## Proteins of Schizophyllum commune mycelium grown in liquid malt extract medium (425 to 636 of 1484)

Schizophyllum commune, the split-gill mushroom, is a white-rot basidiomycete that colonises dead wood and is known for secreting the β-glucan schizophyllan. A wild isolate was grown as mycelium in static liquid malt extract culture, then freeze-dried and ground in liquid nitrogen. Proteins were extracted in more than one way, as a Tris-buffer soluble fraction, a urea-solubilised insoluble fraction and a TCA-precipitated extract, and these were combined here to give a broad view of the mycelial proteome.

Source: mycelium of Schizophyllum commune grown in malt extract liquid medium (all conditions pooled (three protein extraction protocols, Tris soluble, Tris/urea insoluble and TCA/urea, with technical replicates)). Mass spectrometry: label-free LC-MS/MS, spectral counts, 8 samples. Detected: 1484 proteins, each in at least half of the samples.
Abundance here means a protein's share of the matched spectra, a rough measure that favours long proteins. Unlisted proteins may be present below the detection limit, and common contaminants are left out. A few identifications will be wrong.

gene	accession	name	share (%)
SCHCODRAFT_15014	D8PXH6	PPM-type phosphatase domain-containing protein	0.068
TIF34	D8PXS3	Eukaryotic translation initiation factor 3 subunit I	0.068
SCHCODRAFT_78156	D8QBX9	T-complex protein 1 subunit zeta	0.068
SCHCODRAFT_72612	D8PM33	Importin N-terminal domain-containing protein	0.067
SCHCODRAFT_83719	D8PMY8	Neutral protease 2	0.067
SCHCODRAFT_62560	D8QM22	THIF-type NAD/FAD binding fold domain-containing protein	0.067
SCHCODRAFT_258054	D8QCM7	Glycoside hydrolase family 76 protein	0.067
SCHCODRAFT_59195	D8QBS1	peptidylprolyl isomerase	0.067
PRT1	D8PKT7	Eukaryotic translation initiation factor 3 subunit B	0.067
SCHCODRAFT_64764	D8PRR7	UDP-N-acetylglucosamine pyrophosphorylase	0.067
SCHCODRAFT_74690	D8PSQ0	Small COPII coat GTPase SAR1	0.066
SCHCODRAFT_74958	D8PU43	Lysine-specific metallo-endopeptidase domain-containing protein	0.066
SCHCODRAFT_77432	D8Q8N2	Cysteine proteinase 1, mitochondrial	0.066
SCHCODRAFT_65462	D8PVH1	Glucose-methanol-choline oxidoreductase N-terminal domain-containing protein	0.066
SCHCODRAFT_69420	D8QBI7	Septin-type G domain-containing protein	0.066
SCHCODRAFT_64446	D8PPV4	Glycoside hydrolase family 92 protein	0.065
SCHCODRAFT_80836	D8PQN6	K Homology domain-containing protein	0.065
SCHCODRAFT_84616	D8PT81	Dihydrodipicolinate synthetase	0.065
SCHCODRAFT_37912	D8PQF5	EIF3d	0.065
SCHCODRAFT_80589	D8PME2	UDP-glucose 4-epimerase	0.065
SCHCODRAFT_67018	D8PY54	Hsp90 chaperone protein kinase-targeting subunit	0.065
SCHCODRAFT_81203	D8PVP2	Glycoside hydrolase family 55 protein	0.065
SCHCODRAFT_82564	D8Q8D4	UDP-glucose 6-dehydrogenase	0.065
SCHCODRAFT_77472	D8Q8S6	isoleucine--tRNA ligase	0.065
SCHCODRAFT_112011	D8QDS3	ATP synthase subunit K, mitochondrial	0.065
SCHCODRAFT_256044	D8PW97	Chaperone regulator	0.064
SCHCODRAFT_46661	D8PR38	Uracil phosphoribosyltransferase	0.064
SCHCODRAFT_65402	D8PV94	Pyruvate carboxyltransferase domain-containing protein	0.064
SCHCODRAFT_86025	D8QGN3	40S ribosomal protein S13	0.064
SCHCODRAFT_76460	D8Q443	Serine/threonine-protein phosphatase	0.064
SCHCODRAFT_255406	D8PNR9	FAS1 domain-containing protein	0.064
SCHCODRAFT_66724	D8Q066	Phosphoglycerate mutase-like protein	0.064
SCHCODRAFT_257725	D8Q9M5	Glucosamine-6-phosphate isomerase	0.064
SCHCODRAFT_255267	D8PLX6	Carboxypeptidase	0.063
cyn1	D8Q5B0	Cyanate hydratase	0.063
SCHCODRAFT_70284	D8QFE2	PCI domain-containing protein	0.063
SCHCODRAFT_66073	D8PSU6	S-adenosylmethionine synthase	0.063
SCHCODRAFT_72294	D8PJW8	PCI domain-containing protein	0.063
SCHCODRAFT_83395	D8QHJ4	NTF2 domain-containing protein	0.063
SCHCODRAFT_58175	D8QA78	Peptidase M20 dimerisation domain-containing protein	0.062
SCHCODRAFT_255890	D8PV51	WD_REPEATS_REGION domain-containing protein	0.062
SCHCODRAFT_106841	D8PZT0	Glycoside hydrolase family 79 protein	0.062
SCHCODRAFT_81271	D8PW64	H(+)-transporting two-sector ATPase	0.062
SCHCODRAFT_67454	D8Q196	Coatomer subunit epsilon	0.062
SCHCODRAFT_15691	D8Q446	Proteasome subunit beta	0.062
SCHCODRAFT_65075	D8PKU1	NADP-dependent oxidoreductase domain-containing protein	0.062
SCHCODRAFT_13340	D8PNU7	40S ribosomal protein S16	0.061
SCHCODRAFT_67818	D8Q444	T-complex protein 1 subunit epsilon	0.061
SCHCODRAFT_76790	D8Q5K8	Dienelactone hydrolase domain-containing protein	0.061
SCHCODRAFT_85731	D8QBX8	Pesticidal crystal protein cry6Aa	0.061
SCHCODRAFT_83961	D8PL08	AMP-activated protein kinase glycogen-binding domain-containing protein	0.061
SCHCODRAFT_255433	D8PP70	CN hydrolase domain-containing protein	0.061
SCHCODRAFT_258989	D8QLX6	Hydantoinase B/oxoprolinase domain-containing protein	0.061
SCHCODRAFT_233634	D8PXJ4	60S acidic ribosomal protein P1	0.061
SCHCODRAFT_73075	D8PPQ6	Heparinase II/III family protein	0.06
SCHCODRAFT_72785	D8PMS8	Septin-type G domain-containing protein	0.06
SCHCODRAFT_62521	D8QLP0	Transaldolase	0.06
SCHCODRAFT_76328	D8Q297	(2E,6E)-farnesyl diphosphate synthase	0.06
SCHCODRAFT_111226	D8QBG0	Uncharacterized protein	0.06
SCHCODRAFT_65379	D8PV65	Ribosomal protein	0.06
SCHCODRAFT_38185	D8QD23	Ribosomal protein L7Ae/L30e/S12e/Gadd45 domain-containing protein	0.06
SCHCODRAFT_72332	D8PK08	Peptide hydrolase	0.06
SCHCODRAFT_76226	D8Q1U5	60S ribosomal protein L11	0.059
SCHCODRAFT_13067	D8PLE7	ATP synthase subunit d, mitochondrial	0.059
SCHCODRAFT_72641	D8PMB6	NADH-cytochrome b5 reductase	0.059
SCHCODRAFT_84343	D8PTY2	Pyruvate dehydrogenase E1 component subunit alpha	0.059
SCHCODRAFT_84479	D8PWC4	dihydrolipoyllysine-residue succinyltransferase	0.059
SCHCODRAFT_81011	D8PKP5	fumarate hydratase	0.058
SCHCODRAFT_84068	D8PN57	Copper acquisition factor BIM1-like domain-containing protein	0.058
SCHCODRAFT_72102	D8PRI7	Aspartyl aminopeptidase	0.058
SCHCODRAFT_64603	D8PQT7	Dienelactone hydrolase domain-containing protein	0.058
SCHCODRAFT_63104	D8PPK2	Cerato-platanin	0.058
SCHCODRAFT_86032	D8QGS8	RRM domain-containing protein	0.058
SCHCODRAFT_66185	D8PTB2	Polyadenylate-binding protein	0.058
SCHCODRAFT_65049	D8PKR0	Pre-mRNA-processing factor 19	0.058
SCHCODRAFT_77252	D8Q827	Proliferating cell nuclear antigen	0.058
SCHCODRAFT_64003	D8PMG9	Uncharacterized protein	0.057
SCHCODRAFT_85409	D8Q802	Ribosomal protein 22 of the small subunit	0.057
SCHCODRAFT_35025	D8Q1X2	K Homology domain-containing protein	0.057
SCHCODRAFT_45793	D8PLY3	NdufV2, NADH dehydrogenase 24 kd subunit	0.057
SCHCODRAFT_66715	D8Q057	GTP_cyclohydro2 domain-containing protein	0.057
SCHCODRAFT_81750	D8PX57	Expressed protein	0.057
SCHCODRAFT_75256	D8PZM7	S1 motif domain-containing protein	0.057
SCHCODRAFT_64447	D8PPV7	40S ribosomal protein S24	0.057
SCHCODRAFT_67821	D8Q449	methionine--tRNA ligase	0.057
SCHCODRAFT_232510	D8PWG2	Chitin-binding type-4 domain-containing protein	0.056
SCHCODRAFT_67243	D8Q3N6	Phosphomannomutase	0.056
SCHCODRAFT_63557	D8PS75	Glycoside hydrolase family 18 protein	0.056
SCHCODRAFT_235618	D8Q674	Uncharacterized protein	0.056
SCHCODRAFT_84358	D8PUI4	MPN domain-containing protein	0.056
SCHCODRAFT_86056	D8QH61	Ubiquitin-like domain-containing protein	0.056
SCHCODRAFT_256539	D8Q087	RRM domain-containing protein	0.056
SCHCODRAFT_76066	D8Q158	AAA+ ATPase domain-containing protein	0.056
SCHCODRAFT_13318	D8PNR3	GST N-terminal domain-containing protein	0.056
SCHCODRAFT_254896	D8PNV4	Glucose-6-phosphate 1-dehydrogenase	0.056
SCHCODRAFT_84735	D8PZG0	Ribosomal protein L23/L25 N-terminal domain-containing protein	0.055
SCHCODRAFT_61611	D8QJD1	Nucleoside phosphorylase domain-containing protein	0.055
SCHCODRAFT_84978	D8Q0N9	Mitochondrial carrier protein	0.055
SCHCODRAFT_85470	D8Q8H6	40S ribosomal protein S18	0.055
SCHCODRAFT_80649	D8PN39	NTP_transferase domain-containing protein	0.055
SCHCODRAFT_70592	D8QH78	Coatomer subunit alpha	0.055
SCHCODRAFT_72868	D8PNB1	40S ribosomal protein S27	0.054
SCHCODRAFT_69684	D8QCK7	Macrofage activating glycoprotein	0.054
SCHCODRAFT_85528	D8Q952	Expressed protein	0.054
SCHCODRAFT_64631	D8PQW9	aspartate--tRNA ligase	0.054
SCHCODRAFT_69884	D8QDC4	Acetyl-CoA hydrolase	0.054
SCHCODRAFT_52774	D8Q075	F-actin-capping protein subunit alpha	0.054
SCHCODRAFT_82322	D8Q5H8	ATP-dependent 6-phosphofructokinase	0.054
SCHCODRAFT_69315	D8QB05	Enoyl reductase (ER) domain-containing protein	0.054
SCHCODRAFT_46400	D8PN00	aspartate-semialdehyde dehydrogenase	0.054
SCHCODRAFT_63633	D8PJY8	Glycoside hydrolase family 125 protein	0.054
SCHCODRAFT_76887	D8Q5Y0	Macrofage activating glycoprotein	0.054
SCHCODRAFT_58624	D8QCF5	BSD domain-containing protein	0.054
SCHCODRAFT_84372	D8PUZ1	Yeast cell wall synthesis Kre9/Knh1-like N-terminal domain-containing protein	0.054
SCHCODRAFT_84152	D8PPU3	Ribosomal protein L15	0.054
SCHCODRAFT_15608	D8Q3P7	Periplasmic binding protein-like II	0.053
SCHCODRAFT_75718	D8Q2P7	Thiolase	0.053
SCHCODRAFT_67931	D8Q4J4	Ras-like protein	0.053
SCHCODRAFT_65761	D8PWE2	Mannosyl-oligosaccharide glucosidase	0.053
SCHCODRAFT_232195	D8PV55	Uncharacterized protein	0.053
SCHCODRAFT_76139	D8Q1G5	60S ribosomal protein L22	0.053
SCHCODRAFT_10335	D8PUX3	Activator of Hsp90 ATPase N-terminal domain-containing protein	0.053
SCHCODRAFT_46201	D8PK06	Asl1-like glycosyl hydrolase catalytic domain-containing protein	0.053
SCHCODRAFT_77290	D8Q885	NADP-dependent oxidoreductase domain-containing protein	0.053
SCHCODRAFT_237746	D8QH27	Uncharacterized protein	0.053
SCHCODRAFT_58636	D8QBM8	Autophagy-related protein 3	0.053
SCHCODRAFT_85109	D8Q2C6	Cytidine deaminase	0.052
SCHCODRAFT_16219	D8Q869	GDP-mannose 4,6-dehydratase	0.052
SCHCODRAFT_72484	D8PLF0	Phosphotransferase	0.052
SCHCODRAFT_84687	D8PUS3	Squalene synthase	0.052
SCHCODRAFT_82145	D8Q2G0	Drebrin-like protein	0.052
SCHCODRAFT_48000	D8PKL5	isocitrate dehydrogenase (NAD(+))	0.052
cry6aa	A0A508SRE9	Pesticidal crystal protein cry6Aa	0.052
SCHCODRAFT_86336	D8QM55	proteasome endopeptidase complex	0.051
SCHCODRAFT_69496	D8QBS6	Diphosphomevalonate decarboxylase	0.051
SCHCODRAFT_83804	D8PQ30	PCI domain-containing protein	0.051
SCHCODRAFT_75857	D8Q3I0	Ubiquitin carboxyl-terminal hydrolase	0.051
SCHCODRAFT_11960	D8QE25	Arginine biosynthesis bifunctional protein ArgJ, mitochondrial	0.051
SCHCODRAFT_48456	D8PQH5	Fumarylacetoacetase-like C-terminal domain-containing protein	0.051
SCHCODRAFT_45903	D8PKI5	Acyl-CoA dehydrogenase	0.05
SCHCODRAFT_72648	D8PMC8	Mitogen-activated protein kinase	0.05
SCHCODRAFT_72181	D8PRZ5	Amidohydrolase-related domain-containing protein	0.05
SCHCODRAFT_28311	D8PTD0	PDCD5-related protein	0.05
SCHCODRAFT_232948	D8PU44	Uncharacterized protein	0.05
RPS26	O93931	Small ribosomal subunit protein eS26	0.05
SCHCODRAFT_72617	D8PM38	Ribosomal protein S10 domain-containing protein	0.05
SCHCODRAFT_66433	D8PYZ0	Proteasome subunit beta	0.05
SCHCODRAFT_49614	D8PRL3	DJ-1/PfpI domain-containing protein	0.05
SCHCODRAFT_74722	D8PST6	gamma-glutamylcyclotransferase	0.05
SCHCODRAFT_63789	D8PLE0	SnoaL-like domain-containing protein	0.049
SCHCODRAFT_14674	D8PUP2	Nucleosome assembly protein	0.049
SCHCODRAFT_85386	D8Q7V6	Superoxide dismutase	0.049
SCHCODRAFT_85278	D8Q5Z0	alpha-amylase	0.049
SCHCODRAFT_71197	D8QKZ3	60S ribosomal protein L21-A	0.049
SCHCODRAFT_107816	D8Q3G4	Glycoside hydrolase family 92 protein	0.049
SCHCODRAFT_68486	D8Q7M0	aldehyde dehydrogenase (NAD(+))	0.049
SCHCODRAFT_78406	D8QCY7	60S ribosomal protein L12	0.049
SCHCODRAFT_46551	D8PLC6	Ribosomal_L12 domain-containing protein	0.049
SCHCODRAFT_84896	D8Q2K2	Expressed protein	0.049
SCHCODRAFT_14740	D8PZ56	ENTH domain-containing protein	0.049
SCHCODRAFT_82277	D8Q4W0	Aldolase	0.048
SCHCODRAFT_79176	D8QH38	Protein transport protein SEC23	0.048
SCHCODRAFT_67749	D8Q3U1	Uncharacterized protein	0.048
SCHCODRAFT_50261	D8PV12	Uncharacterized protein	0.048
INT6	D8QIB6	Eukaryotic translation initiation factor 3 subunit E	0.048
SCHCODRAFT_51697	D8PSX7	Pyridoxal-dependent decarboxylase domain protein	0.048
SCHCODRAFT_80667	D8PN93	NADH:ubiquinone oxidoreductase 30kDa subunit domain-containing protein	0.048
SCHCODRAFT_59521	D8QD81	AB hydrolase-1 domain-containing protein	0.048
SCHCODRAFT_76992	D8Q728	Glycogen [starch] synthase	0.048
SCHCODRAFT_80271	D8PPZ9	VID27 cytoplasmic protein	0.048
SCHCODRAFT_81183	D8PVH2	Carbohydrate-binding module family 13 protein	0.047
SCHCODRAFT_255581	D8PRC4	Expressed protein	0.047
SCHCODRAFT_49694	D8PP98	Ribulose-phosphate 3-epimerase	0.047
SCHCODRAFT_70503	D8QGN7	TSPc domain-containing protein	0.047
SCHCODRAFT_46074	D8PRS4	Cytochrome b-c1 complex subunit Rieske, mitochondrial	0.047
SCHCODRAFT_233256	D8PZ77	Glucose-methanol-choline oxidoreductase N-terminal domain-containing protein	0.047
SCHCODRAFT_74673	D8PSN4	KOW domain-containing protein	0.047
SCHCODRAFT_64002	D8PMG6	Glycoside hydrolase family 92 protein	0.047
SCHCODRAFT_59389	D8QEK3	Peptidase M20 dimerisation domain-containing protein	0.047
SCHCODRAFT_80265	D8PPX8	Isopropylmalate dehydrogenase-like domain-containing protein	0.047
SCHCODRAFT_83399	D8QHK0	chitin deacetylase	0.047
SCHCODRAFT_47471	D8PQ15	Dipeptidase	0.047
SCHCODRAFT_53197	D8PXF5	Argonaute-like protein	0.047
SCHCODRAFT_67663	D8Q275	GMC oxidoreductase	0.046
SCHCODRAFT_85185	D8Q4H7	Uncharacterized protein	0.046
SCHCODRAFT_70383	D8QFX8	Meiotic sister chromatid recombination protein 1	0.046
SCHCODRAFT_79801	D8QKX4	Ribosomal L28e/Mak16 domain-containing protein	0.046
SCHCODRAFT_14900	D8Q047	NmrA-like domain-containing protein	0.046
SCHCODRAFT_78654	D8QDY8	Protein transport protein SEC31	0.046
SCHCODRAFT_58925	D8QB89	CoA-binding domain-containing protein	0.046
SCHCODRAFT_59997	D8QDL3	Alpha-aminoadipate reductase	0.046
SCHCODRAFT_57277	D8QAL5	EF-hand domain-containing protein	0.046
SCHCODRAFT_84146	D8PPS7	Uncharacterized protein	0.045
SCHCODRAFT_257275	D8Q5R8	NADH dehydrogenase [ubiquinone] flavoprotein 1, mitochondrial	0.045
SCHCODRAFT_79547	D8QJ89	UBC core domain-containing protein	0.045
SCHCODRAFT_67491	D8Q1G7	Protein phosphatase PP2A regulatory subunit B	0.045
SCHCODRAFT_73562	D8PSA9	PLCXc domain-containing protein	0.045
SCHCODRAFT_71218	D8QL18	Uncharacterized protein	0.045
SCHCODRAFT_85197	D8Q4P9	Cytochrome c domain-containing protein	0.045
SCHCODRAFT_85542	D8Q9E8	Expressed protein	0.045
SCHCODRAFT_84777	D8PZY4	Thioredoxin domain-containing protein	0.045
SCHCODRAFT_83415	D8QHQ6	WW domain-containing protein	0.045
SCHCODRAFT_69206	D8QA93	Clathrin light chain	0.044
SCHCODRAFT_58497	D8QCG1	HECT-type E3 ubiquitin transferase	0.044
SCHCODRAFT_255362	D8PN59	Rhodanese domain-containing protein	0.044
SCHCODRAFT_62583	D8QM10	VHS domain-containing protein	0.044
SCHCODRAFT_85835	D8QD97	AAA+ ATPase domain-containing protein	0.044
SCHCODRAFT_232887	D8PTL3	NAD(P)-binding protein	0.044
SCHCODRAFT_255389	D8PNL9	BLM10_mid domain-containing protein	0.044
SCHCODRAFT_104099	D8PQV7	Glycine cleavage system H protein	0.044
SCHCODRAFT_65750	D8PWC8	Protein kinase domain-containing protein	0.044
SCHCODRAFT_255011	D8PQH1	RWD domain-containing protein	0.044